Arabidopsis thaliana MSSP2 Monosaccharide-sensing protein 2 [Q8LPQ8]

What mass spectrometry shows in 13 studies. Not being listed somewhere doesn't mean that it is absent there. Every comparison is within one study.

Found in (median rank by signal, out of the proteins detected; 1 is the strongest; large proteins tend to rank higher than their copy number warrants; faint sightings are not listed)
* root: #2400 of 7600 (3 studies, 2000 to 4200)
* cultured cells: #2300 of 5100 (2 studies, 1800 to 2900)
* seedling: #2700 of 4800 (2 studies, 2600 to 2800)
* shoot: #2800 of 5200 (2 studies, 1700 to 3900)
* whole plant: #3100 of 4600 (1 study)
* cell suspension culture: #3300 of 4800 (1 study)

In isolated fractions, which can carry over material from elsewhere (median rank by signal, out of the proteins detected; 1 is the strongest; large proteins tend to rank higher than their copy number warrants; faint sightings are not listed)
* root, plasma membrane: #500 of 4800 (1 study)
* cultured cells, clathrin-coated vesicles: #730 of 3400 (1 study)

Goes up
* imbibed (48 h) vs after-ripened seeds, monosomal fraction, in seeds of Arabidopsis thaliana accession Cvi-0: 2.5x (n=3)
* 150 mM NaCl for 2 days vs untreated, in Col-0, in seedlings of Arabidopsis thaliana Col-0: 1.5x (n=3)
* nitrogen starvation vs control with nitrogen, in Arabidopsis thaliana Col-0 plants: 1.8x (n=4)
* nitrogen starvation vs control with nitrogen, in atg8 nine-gene mutant, in Arabidopsis thaliana plants: 3.2x (n=4)

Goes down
* phosphate vs phosphate-starved, in Arabidopsis thaliana suspension cell cultures: 1.8x (n=4)
* phosphite vs phosphate-starved, in Arabidopsis thaliana suspension cell cultures: 1.6x (n=4)

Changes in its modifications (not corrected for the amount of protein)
* S361 phosphorylation (Q8LPQ8): phosphate vs phosphate-starved, in Arabidopsis thaliana suspension cell cultures: 2.7x lower (n=4)
* S361 phosphorylation (Q8LPQ8): phosphite vs phosphate-starved, in Arabidopsis thaliana suspension cell cultures: 2.8x lower (n=3)
* Y353 phosphorylation (Q8LPQ8): phosphate vs phosphate-starved, in Arabidopsis thaliana suspension cell cultures: 2.5x lower (n=4)
* Y353 phosphorylation (Q8LPQ8): phosphite vs phosphate-starved, in Arabidopsis thaliana suspension cell cultures: 3x lower (n=3)